RPL30 – Large ribosomal subunit protein eL30, Equus caballus [F6YBQ6]

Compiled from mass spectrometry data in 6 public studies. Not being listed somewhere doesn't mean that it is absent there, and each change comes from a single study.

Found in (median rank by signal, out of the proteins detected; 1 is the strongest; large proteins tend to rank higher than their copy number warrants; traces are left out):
- articular cartilage [rank 100 of 3000 (1 study)]
- superficial digital flexor tendon [rank 400 of 4600 (1 study)]
- deep digital flexor tendon [rank 430 of 3900 (1 study)]
- common digital extensor tendon [rank 440 of 3800 (1 study)]
- left atrium [rank 950 of 4500 (1 study)]
- myofibroblasts [rank 800 of 3200 (1 study)]
- synovial fluid [rank 370 of 670 (1 study)]
- right atrium [rank 1200 of 4800 (1 study)]
- right ventricle [rank 1200 of 4600 (1 study)]
- endometrium [rank 820 of 2000 (1 study)]
- left ventricle [rank 1300 of 4500 (1 study)]